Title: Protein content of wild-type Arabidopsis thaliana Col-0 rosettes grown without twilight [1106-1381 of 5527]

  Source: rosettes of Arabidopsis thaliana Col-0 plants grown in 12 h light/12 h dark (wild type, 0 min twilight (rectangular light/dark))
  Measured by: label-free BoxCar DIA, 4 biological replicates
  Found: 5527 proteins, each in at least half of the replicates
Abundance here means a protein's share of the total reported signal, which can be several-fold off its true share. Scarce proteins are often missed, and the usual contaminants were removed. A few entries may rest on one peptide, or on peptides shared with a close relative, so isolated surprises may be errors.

Rank,Id,Accession,Protein name,Abundance (ppm)
1106,SVR3,F4K410,"Putative elongation factor TypA-like SVR3, chloroplastic",93
1107,LACS1,O22898,Long chain acyl-CoA synthetase 1,93
1108,RPN5A,Q9FIB6,26S proteasome non-ATPase regulatory subunit 12 homolog A,93
1109,At1g12800,AT1G12800,Nucleic acid-binding%2C OB-fold-like protein,93
1110,QCR9,Q9LXJ2,"Cytochrome b-c1 complex subunit 9, mitochondrial",93
1111,HISN4,Q9SZ30,"Imidazole glycerol phosphate synthase hisHF, chloroplastic",93
1112,PPC1,Q9MAH0,Phosphoenolpyruvate carboxylase 1,93
1113,RTNLB16,Q8GYH6,Reticulon-like protein B16,92
1114,PIP1-2,Q06611,Aquaporin PIP1-2,92
1115,PDF1B,Q9FUZ2,"Peptide deformylase 1B, chloroplastic/mitochondrial",92
1116,RBG5,Q9C909,"Glycine-rich RNA-binding protein 5, mitochondrial",92
1117,SOQ1,Q8VZ10,"Protein SUPPRESSOR OF QUENCHING 1, chloroplastic",92
1118,AT4G22010.1,AT4G22010.1,SKU5 similar 4,92
1119,RPS14C,P42036,Small ribosomal subunit protein uS11x,92
1120,GSTU17,Q9FUS8,Glutathione S-transferase U17,92
1121,RPL32A,P49211,Large ribosomal subunit protein eL32z,92
1122,AT1G57850,AT1G57850,Toll-Interleukin-Resistance (TIR) domain family protein,92
1123,RPN1A,Q9SIV2,26S proteasome non-ATPase regulatory subunit 2 homolog A,92
1124,MT-CYB,P42792,Cytochrome b,91
1125,CYP26-2,F4HTT6,"Peptidyl-prolyl cis-trans isomerase CYP26-2, chloroplastic",91
1126,AT2G26500,AT2G26500,cytochrome b6f complex subunit (petM),91
1127,At3g12800,Q9LTV6,"Peroxisomal 2,4-dienoyl-CoA reductase [(3E)-enoyl-CoA-producing]",91
1128,HOP3,Q9STH1,Hsp70-Hsp90 organizing protein 3,91
1129,APR3,P92980,"5'-adenylylsulfate reductase 3, chloroplastic",91
1130,CGS1,P55217,"Cystathionine gamma-synthase 1, chloroplastic",91
1131,CP31B,Q9FGS0,"RNA-binding protein CP31B, chloroplastic",91
1132,AATP2,P92935,"ADP,ATP carrier protein 2, chloroplastic",91
1133,At3g15980,Q8L828,Coatomer subunit beta'-3,91
1134,CCT6A,Q9M888,T-complex protein 1 subunit zeta 1,90
1135,At1g01800,AT1G01800,NAD(P)-binding Rossmann-fold superfamily protein,90
1136,PSAT1,Q96255,"Phosphoserine aminotransferase 1, chloroplastic",90
1137,RPS2C,P49688,Small ribosomal subunit protein uS5x,90
1138,GLYR2,F4I907,"Glyoxylate/succinic semialdehyde reductase 2, chloroplastic",90
1139,LACS9,Q9CAP8,"Long chain acyl-CoA synthetase 9, chloroplastic",90
1140,AT2G30695,AT2G30695,bacterial trigger factor,90
1141,NUCL1,Q9FVQ1,Nucleolin 1,89
1142,At1g06690,Q94A68,"Uncharacterized oxidoreductase At1g06690, chloroplastic",89
1143,XTH7,Q8LER3,Probable xyloglucan endotransglucosylase/hydrolase protein 7,89
1144,At2g34560,AT2G34560,P-loop containing nucleoside triphosphate hydrolases superfamily protein,89
1145,DHS1,P29976,"Phospho-2-dehydro-3-deoxyheptonate aldolase 1, chloroplastic",89
1146,HSP70-18,Q9C7X7,Heat shock 70 kDa protein 18,89
1147,SBE2.2,Q9LZS3,"1,4-alpha-glucan-branching enzyme 2-2, chloroplastic/amyloplastic",89
1148,At5g38940,Q9FMA8,Germin-like protein subfamily 1 member 11,89
1149,AT2G32520,AT2G32520,alpha/beta-Hydrolases superfamily protein,89
1150,AT2G34250,AT2G34250,SecY protein transport family protein,88
1151,FLA1,Q9FM65,Fasciclin-like arabinogalactan protein 1,88
1152,VHA-a3,Q8W4S4,V-type proton ATPase subunit a3,88
1153,At5g24690,AT5G24690,plant/protein%2C putative (DUF3411),88
1154,PNSL2,Q9XI73,"Photosynthetic NDH subunit of lumenal location 2, chloroplastic",88
1155,At3g63540,P82658,"Thylakoid lumenal 19 kDa protein, chloroplastic",88
1156,At3g03920,Q8VZT0,Putative H/ACA ribonucleoprotein complex subunit 1-like protein 1,88
1157,DRP3B,Q8LFT2,Dynamin-related protein 3B,88
1158,NAD-ME2,Q8L7K9,"NAD-dependent malic enzyme 2, mitochondrial",87
1159,PAA2,O81147,Proteasome subunit alpha type-6-B,87
1160,PAA1,O81146,Proteasome subunit alpha type-6-A,87
1161,RTNLB1,Q9SUR3,Reticulon-like protein B1,87
1162,SMT2,Q39227,24-methylenesterol C-methyltransferase 2,87
1163,PAP9,Q9M2P7,"Probable plastid-lipid-associated protein 9, chloroplastic",87
1164,PGIC,P34795,"Glucose-6-phosphate isomerase, cytosolic",87
1165,HPR2,Q9CA90,Glyoxylate/hydroxypyruvate reductase A HPR2,87
1166,YSL4,Q6R3K8,Probable metal-nicotianamine transporter YSL4,87
1167,PIP,P93732,Proline iminopeptidase,87
1168,At3g09580,AT3G09580,FAD/NAD(P)-binding oxidoreductase family protein,86
1169,At4g31530,AT4G31530,NAD(P)-binding Rossmann-fold superfamily protein,86
1170,RPN6,Q9LP45,26S proteasome non-ATPase regulatory subunit 11 homolog,86
1171,XTH6,Q8LF99,Probable xyloglucan endotransglucosylase/hydrolase protein 6,86
1172,AT1G04170,AT1G04170,eukaryotic translation initiation factor 2 gamma subunit,86
1173,CYC1-1,Q9LK29,"Cytochrome c1 1, heme protein, mitochondrial",86
1174,At1g65220,AT1G65220,ARM repeat superfamily protein,86
1175,FSD2,Q9LU64,"Superoxide dismutase [Fe] 2, chloroplastic",85
1176,rpl32,P61847,Large ribosomal subunit protein bL32c,85
1177,HXK1,Q42525,Hexokinase-1,85
1178,FKBP16-1,Q944B0,"Peptidyl-prolyl cis-trans isomerase FKBP16-1, chloroplastic",85
1179,RNJ,Q84W56,Ribonuclease J,85
1180,At4g15630,Q8L8Z1,CASP-like protein 1E1,85
1181,TIL,Q9FGT8,Temperature-induced lipocalin-1,85
1182,IPMS2,Q9C550,"2-isopropylmalate synthase 2, chloroplastic",85
1183,OHP2,Q9FEC1,"Light-harvesting complex-like protein OHP2, chloroplastic",85
1184,VHA-d1,Q9LJI5,V-type proton ATPase subunit d1,85
1185,CYP19-4,Q8LDP4,Peptidyl-prolyl cis-trans isomerase CYP19-4,85
1186,AT3G11500,AT3G11500,Small nuclear ribonucleoprotein family protein,85
1187,RABE1C,P28186,Ras-related protein RABE1c,85
1188,At5g35170,Q8VYL1,"Adenylate kinase 5, chloroplastic",85
1189,At4g28780,Q9SVU5,GDSL esterase/lipase At4g28780,85
1190,At5g57345,AT5G57345,transmembrane protein,85
1191,rps14,P56804,Small ribosomal subunit protein uS14c,84
1192,PXG3,O22788,Probable peroxygenase 3,84
1193,PATL3,Q56Z59,Patellin-3,84
1194,OASC,Q43725,"Cysteine synthase, mitochondrial",84
1195,At3g49470,Q94JX9,Nascent polypeptide-associated complex subunit alpha-like protein 2,84
1196,PGD2,Q9FWA3,"6-phosphogluconate dehydrogenase, decarboxylating 2",84
1197,AT3G44620,AT3G44620,protein-tyrosine phosphatase,84
1198,At3g58140,Q94K73,"Phenylalanine--tRNA ligase, chloroplastic/mitochondrial",84
1199,FDH,Q570B4,3-ketoacyl-CoA synthase 10,84
1200,At1g72550,Q9SGE9,"Phenylalanine--tRNA ligase beta subunit, cytoplasmic",84
1201,COX6B-1,Q9S7L9,Cytochrome c oxidase subunit 6b-1,84
1202,FTRC,Q9SJ89,"Ferredoxin-thioredoxin reductase catalytic chain, chloroplastic",84
1203,AT1G56050.1,AT1G56050.1,GTP-binding protein-like protein,84
1204,PAC1,O81148,Proteasome subunit alpha type-4-A,84
1205,At4g22670,Q93YR3,FAM10 family protein At4g22670,84
1206,GRF5,P42645,14-3-3-like protein GF14 upsilon,84
1207,At2g05830,Q9ZUG4,Methylthioribose-1-phosphate isomerase,84
1208,PAP4,Q9LU85,"Probable plastid-lipid-associated protein 4, chloroplastic",84
1209,IPP2,Q42553,"Isopentenyl-diphosphate Delta-isomerase II, chloroplastic",83
1210,CHL,Q9STS7,Chloroplastic lipocalin,83
1211,AKR2A,Q9SAR5,Ankyrin repeat domain-containing protein 2A,83
1212,At5g08650,Q9FNM5,"Translation factor GUF1 homolog, chloroplastic",83
1213,PAE1,O81149,Proteasome subunit alpha type-5-A,83
1214,At1g74260,Q9M8D3,"Probable phosphoribosylformylglycinamidine synthase, chloroplastic/mitochondrial",83
1215,RPL24B,P38666,Large ribosomal subunit protein eL24y,83
1216,AT1G12230,AT1G12230,Aldolase superfamily protein,83
1217,RPT2B/RPT2A,Q9SL67,26S proteasome regulatory subunit 4 homolog B,83
1218,EMB1027,O23247,"Arginine--tRNA ligase, chloroplastic/mitochondrial",83
1219,HEXO1,A7WM73,Beta-hexosaminidase 1,83
1220,At1g10510,AT1G10510,RNI-like superfamily protein,83
1221,AT1G18070,AT1G18070,Translation elongation factor EF1A/initiation factor IF2gamma family protein,82
1222,AT5G08540.1,AT5G08540.1,ribosomal RNA small subunit methyltransferase J,82
1223,PHOT2,P93025,Phototropin-2,82
1224,AT2G45990,AT2G45990,ribosomal RNA small subunit methyltransferase G,82
1225,At2g21390,Q9SJT9,Coatomer subunit alpha-2,82
1226,AT4G39960.1,AT4G39960.1,Molecular chaperone Hsp40/DnaJ family protein,82
1227,RPL35A,Q9SF53,Large ribosomal subunit protein uL29z,82
1228,AT3G07480.1,AT3G07480.1,2Fe-2S ferredoxin-like superfamily protein,82
1229,NAI2,Q9LSB4,TSA1-like protein,82
1230,NQR,Q9LK88,NADPH:quinone oxidoreductase,82
1231,IGPS,P49572,"Indole-3-glycerol phosphate synthase, chloroplastic",82
1232,RABG3A,Q948K8,Ras-related protein RABG3a,81
1233,RPL18C,Q940B0,Large ribosomal subunit protein eL18x,81
1234,At5g47840,Q9FIJ7,"Adenylate kinase 2, chloroplastic",81
1235,PEX11D,O80845,Peroxisomal membrane protein 11D,81
1236,IMPA2,F4JL11,Importin subunit alpha-2,81
1237,LHCB1.3,P04778,"Chlorophyll a-b binding protein 1, chloroplastic",81
1238,PLAT1,O65660,PLAT domain-containing protein 1,81
1239,RPL9D,Q9SZX9,Large ribosomal subunit protein uL6x,81
1240,CEQORH,Q9SV68,Chloroplast envelope quinone oxidoreductase homolog,81
1241,FYPP3,Q9LHE7,Phytochrome-associated serine/threonine-protein phosphatase 3,81
1242,VHA-B2,Q9SZN1,V-type proton ATPase subunit B2,81
1243,GSL-OH,Q9SKK4,Probable 2-oxoacid dependent dioxygenase,81
1244,AT5G20950,AT5G20950,Glycosyl hydrolase family protein,81
1245,RBP45B,Q9SAB3,Polyadenylate-binding protein RBP45B,81
1246,GPAT4,Q9LMM0,Glycerol-3-phosphate 2-O-acyltransferase 4,81
1247,ENODL19,Q9STZ8,Early nodulin-like protein 19,81
1248,At2g20760,Q9SKU1,Clathrin light chain 1,80
1249,ALATS,P36428,Alanine--tRNA ligase,80
1250,At1g73885,AT1G73885,AT-rich interactive domain protein,80
1251,PDS,Q07356,"15-cis-phytoene desaturase, chloroplastic/chromoplastic",80
1252,UGT74B1,O48676,UDP-glycosyltransferase 74B1,80
1253,PFP-ALPHA1,Q9SYP2,Pyrophosphate--fructose 6-phosphate 1-phosphotransferase subunit alpha 1,80
1254,OOP,Q94AM1,"Organellar oligopeptidase A, chloroplastic/mitochondrial",80
1255,At3g51140,AT3G51140,DnaJ (DUF3353),80
1256,DRP1A,P42697,Phragmoplastin DRP1A,80
1257,PPDK,O23404,"Pyruvate, phosphate dikinase 1, chloroplastic",80
1258,UBP6,Q949Y0,Ubiquitin carboxyl-terminal hydrolase 6,80
1259,RZ1A,Q9LIN3,Glycine-rich RNA-binding protein RZ1A,80
1260,RPN10,P55034,26S proteasome non-ATPase regulatory subunit 4 homolog,80
1261,NAP1;1,Q9SZI2,Nucleosome assembly protein 1;1,80
1262,TUBA1,P11139,Tubulin alpha-1 chain,80
1263,NHL3,Q9FNH6,NDR1/HIN1-like protein 3,80
1264,PPC3-1.2,Q9SIU8,Probable protein phosphatase 2C 20,80
1265,At5g12950,AT5G12950,proline-tRNA ligase (DUF1680),80
1266,At1g13930,Q9XI93,Nodulin-related protein 2,80
1267,GBSS1,Q9MAQ0,"Granule-bound starch synthase 1, chloroplastic/amyloplastic",79
1268,VEP1,Q9STX2,"3-oxo-Delta(4,5)-steroid 5-beta-reductase",79
1269,UBA1,P93028,Ubiquitin-activating enzyme E1 1,79
1270,CRR6,O82258,"Protein CHLORORESPIRATORY REDUCTION 6, chloroplastic",79
1271,SDR1,Q9M2E2,(+)-neomenthol dehydrogenase,79
1272,GET3A,Q949M9,ATPase GET3A,79
1273,MSR4,P54150,"Peptide methionine sulfoxide reductase A4, chloroplastic",79
1274,DRG3,Q9SVA6,Developmentally-regulated G-protein 3,79
1275,GPX6,O48646,"Probable phospholipid hydroperoxide glutathione peroxidase 6, mitochondrial",78
1276,At2g33255,Q8RYE9,Haloacid dehalogenase-like hydrolase domain-containing protein At2g33255,78
1277,FLAP1,Q8RWI0,"FLUCTUATING-LIGHT-ACCLIMATION protein 1, chloroplastic",78
1278,TIM22-2,Q94EH2,Chloroplastic import inner membrane translocase subunit TIM22-2,78
1279,DGR2,Q94F20,"Protein DUF642 L-GALACTONO-1,4-LACTONE-RESPONSIVE GENE 2",78
1280,TOL9,Q8L860,TOM1-like protein 9,78
1281,At2g21530,AT2G21530,SMAD/FHA domain-containing protein,78
1282,At3g02200,AT3G02200,Proteasome component (PCI) domain protein,78
1283,PDIL1-2,Q9SRG3,Protein disulfide isomerase-like 1-2,78
1284,AT1G21440,AT1G21440,Phosphoenolpyruvate carboxylase family protein,78
1285,TIF3I1,Q38884,Eukaryotic translation initiation factor 3 subunit I,78
1286,LPCAT1/LPCAT2,F4IDU4,Lysophospholipid acyltransferase 1,77
1287,AT3G44100.1,AT3G44100.1,MD-2-related lipid recognition domain-containing protein,77
1288,PHB2,Q9ZNT7,"Prohibitin-2, mitochondrial",77
1289,GLB1,Q9ZST4,Nitrogen regulatory protein P-II homolog,77
1290,At1g52740/At2g38810/H2AV,Q9C944,Probable histone H2A variant 3,77
1291,GGPPS1,P34802,"Heterodimeric geranylgeranyl pyrophosphate synthase large subunit 1, chloroplastic",77
1292,At1g08110,Q8H0V3,Lactoylglutathione lyase,77
1293,At3g12390,Q9LHG9,Nascent polypeptide-associated complex subunit alpha-like protein 1,77
1294,FTSZ1,Q42545,"Cell division protein FtsZ homolog 1, chloroplastic",77
1295,DJ1B,Q9MAH3,Protein DJ-1 homolog B,77
1296,AT3G61870,AT3G61870,plant/protein,77
1297,KEA1,Q9ZTZ7,"K(+) efflux antiporter 1, chloroplastic",77
1298,At1g15730,AT1G15730,Cobalamin biosynthesis CobW-like protein,76
1299,STN7,Q9S713,"Serine/threonine-protein kinase STN7, chloroplastic",76
1300,UP3,Q9SIP1,Stress-response A/B barrel domain-containing protein UP3,76
1301,At4g10320,F4JLM5,"Isoleucine--tRNA ligase, cytoplasmic",76
1302,At3g62120,Q9M1R2,"Proline--tRNA ligase, cytoplasmic",76
1303,AT5G42090.1,AT5G42090.1,Lung seven transmembrane receptor family protein,76
1304,GAMMACAL2,Q9SMN1,"Gamma carbonic anhydrase-like 2, mitochondrial",76
1305,AT2G17240.1,AT2G17240.1,arginine/serine-rich-like splicing factor,76
1306,FPS2,Q43315,Farnesyl pyrophosphate synthase 2,75
1307,ndhN,Q9LVM2,"NAD(P)H-quinone oxidoreductase subunit N, chloroplastic",75
1308,XYLA,Q9FKK7,Xylose isomerase,75
1309,AT3G11070.1,AT3G11070.1,Outer membrane OMP85 family protein,75
1310,JMJ30,Q8RWR1,Lysine-specific demethylase JMJ30,75
1311,TOC33,O23680,"Translocase of chloroplast 33, chloroplastic",75
1312,At1g41830,AT1G41830,SKU5-similar 6,75
1313,AT1G70770.1,AT1G70770.1,transmembrane protein (Protein of unknown function DUF2359%2C transmembrane),75
1314,CCD1,O65572,"Carotenoid 9,10(9',10')-cleavage dioxygenase 1",75
1315,U2A',P43333,U2 small nuclear ribonucleoprotein A',75
1316,At4g30010,AT4G30010,ATP-dependent RNA helicase,75
1317,At1g57770,AT1G57770,FAD/NAD(P)-binding oxidoreductase family protein,75
1318,AL7,Q8LA16,PHD finger protein ALFIN-LIKE 7,74
1319,CLPP6,Q9SAA2,"ATP-dependent Clp protease proteolytic subunit 6, chloroplastic",74
1320,GWD3,Q6ZY51,"Phosphoglucan, water dikinase, chloroplastic",74
1321,AT2G26740.1,AT2G26740.1,soluble epoxide hydrolase,74
1322,UBP13,Q84WU2,Ubiquitin C-terminal hydrolase 13,74
1323,LHCA5,Q9C639,"Photosystem I chlorophyll a/b-binding protein 5, chloroplastic",74
1324,RPS27D,Q8L953,Small ribosomal subunit protein eS27w,74
1325,HISN1A,Q9S762,"ATP phosphoribosyltransferase 1, chloroplastic",74
1326,P2,Q39173,NADP-dependent alkenal double bond reductase P2,74
1327,At2g26340,AT2G26340,Expressed protein,74
1328,CPFTSY,O80842,"Cell division protein FtsY homolog, chloroplastic",74
1329,ALB3,Q8LBP4,"Inner membrane protein ALBINO3, chloroplastic",73
1330,AT1G33600,AT1G33600,Leucine-rich repeat (LRR) family protein,73
1331,At5g19370,Q93WI0,"Rhodanese-like/PpiC domain-containing protein 12, chloroplastic",73
1332,HTH,Q9S746,Protein HOTHEAD,73
1333,ISPF,Q9CAK8,"2-C-methyl-D-erythritol 2,4-cyclodiphosphate synthase, chloroplastic",73
1334,AT1G17100.1,AT1G17100.1,SOUL heme-binding family protein,73
1335,At4g33760,F4JJT9,"Aspartate--tRNA ligase, chloroplastic/mitochondrial",73
1336,ISPH,Q94B35,"4-hydroxy-3-methylbut-2-enyl diphosphate reductase, chloroplastic",72
1337,ACS,B9DGD6,"Acetyl-coenzyme A synthetase, chloroplastic/glyoxysomal",72
1338,SPPA,Q9C9C0,"Serine protease SPPA, chloroplastic",72
1339,MLP43,Q9SSK5,MLP-like protein 43,72
1340,THE1,Q9LK35,Receptor-like protein kinase THESEUS 1,72
1341,TSA1,Q42529,"Tryptophan synthase alpha chain, chloroplastic",72
1342,At5g51010,AT5G51010,Rubredoxin-like superfamily protein,72
1343,AT5G60160.1,AT5G60160.1,Zn-dependent exopeptidases superfamily protein,72
1344,AT5G55610,AT5G55610,isopentenyl-diphosphate delta-isomerase,72
1345,PLGG1,Q9FVQ4,"Plastidal glycolate/glycerate translocator 1, chloroplastic",72
1346,At5g36200,Q9FHK1,Putative F-box protein At5g36200,72
1347,At3g44330,AT3G44330,M28 Zn-peptidase nicastrin,72
1348,At4g30220,Q9SUM2,Probable small nuclear ribonucleoprotein F,72
1349,FQR1,Q9LSQ5,NAD(P)H dehydrogenase (quinone) FQR1,72
1350,RABC1,O23657,Ras-related protein RABC1,72
1351,AT2G24600,AT2G24600,Ankyrin repeat family protein,72
1352,AT5G27560,AT5G27560,DUF1995 domain protein%2C putative (DUF1995),72
1353,PNSB2,Q94AQ8,"Photosynthetic NDH subunit of subcomplex B 2, chloroplastic",72
1354,FIS1A,Q9M1J1,Mitochondrial fission 1 protein A,72
1355,AIG2B,Q9MBH2,Protein AIG2 B,72
1356,EIF(ISO)4G2,O82233,Eukaryotic translation initiation factor isoform 4G-2,71
1357,AT3G22120,AT3G22120,cell wall-plasma membrane linker protein,71
1358,PCMP-H14,Q9FND7,Putative pentatricopeptide repeat-containing protein At5g40405,71
1359,At4g22485,AT4G22485,Bifunctional inhibitor/lipid-transfer protein/seed storage 2S albumin superfamily protein,71
1360,CLB,Q9LEX1,Calcium-dependent lipid-binding protein,71
1361,At4g34730,O65693,"Probable ribosome-binding factor A, chloroplastic",71
1362,AT3G52230.1,AT3G52230.1,hypothetical protein,71
1363,E1 ALPHA,P52901,"Pyruvate dehydrogenase E1 component subunit alpha-1, mitochondrial",71
1364,HSP70-17,F4JMJ1,Heat shock 70 kDa protein 17,70
1365,XTH24,P24806,Xyloglucan endotransglucosylase/hydrolase protein 24,70
1366,SBT1.7,O65351,Subtilisin-like protease SBT1.7,70
1367,GSTU13,Q9FUS6,Glutathione S-transferase U13,70
1368,TIF3H1,Q9C5Z2,Eukaryotic translation initiation factor 3 subunit H,70
1369,NCL,Q8L636,Sodium/calcium exchanger NCL,70
1370,AMI1,Q9FR37,Amidase 1,70
1371,RAD52-2,Q9FIJ4,"DNA repair RAD52-like protein 2, chloroplastic",70
1372,GLL22,Q1H583,GDSL esterase/lipase 22,70
1373,ACLA-1,Q9SGY2,ATP-citrate synthase alpha chain protein 1,70
1374,TL20.3,Q8H1Q1,"Thylakoid lumenal protein TL20.3, chloroplastic",70
1375,ABCI8,Q9ZS97,"Iron-sulfur cluster assembly SufBD family protein ABCI8, chloroplastic",70
1376,FBA6,Q9SJQ9,"Fructose-bisphosphate aldolase 6, cytosolic",70
1377,CCT2,Q940P8,T-complex protein 1 subunit beta,69
1378,PDIL1-4,Q9FF55,Protein disulfide isomerase-like 1-4,69
1379,CPN10-1,Q9M1C2,"10 kDa chaperonin 1, chloroplastic",69
1380,RPT2,Q682S0,Root phototropism protein 2,69
1381,At3g12080,AT3G12080,GTP-binding family protein,69